VIT_07s0005g00730 – Pectinesterase, Vitis vinifera

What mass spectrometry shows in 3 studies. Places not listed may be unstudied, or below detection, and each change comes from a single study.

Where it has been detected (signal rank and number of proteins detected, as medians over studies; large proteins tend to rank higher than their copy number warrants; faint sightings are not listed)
- berry skin [rank 130 of 1000 (1 study)]
- berry skin (Vitis vinifera with Vitis labrusca) [rank 120 of 820 (1 study)]
- berry skin (Vitis vinifera with Vitis berlandieri with Vitis riparia) [rank 190 of 1000 (1 study)]
- leaf petiole [rank 460 of 3900 (1 study)]
- berry mesocarp [rank 360 of 1400 (1 study)]
- leaf petiole (Vitis vinifera with Grapevine red blotch virus) [rank 680 of 4000 (1 study)]

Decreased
- post-veraison vs veraison — berry mesocarp of Niagara Rosada grapevine — 1.5-fold (n=3)